## Similar to human chromosome 8 open reading frame 33 (LOC681282) in Rattus norvegicus

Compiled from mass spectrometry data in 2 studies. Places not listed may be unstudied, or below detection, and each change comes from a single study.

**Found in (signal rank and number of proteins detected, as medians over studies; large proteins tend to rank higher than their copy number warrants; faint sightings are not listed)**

- heart primordium; #3300 of 7200 (1 study)
- primitive heart tube; #4000 of 7100 (1 study)

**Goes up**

- membrane-enriched fraction of rat L6 myoblast cell line differentiated into myotubes | 7-day myotubes vs undifferentiated myoblasts | 1.5× (n=3)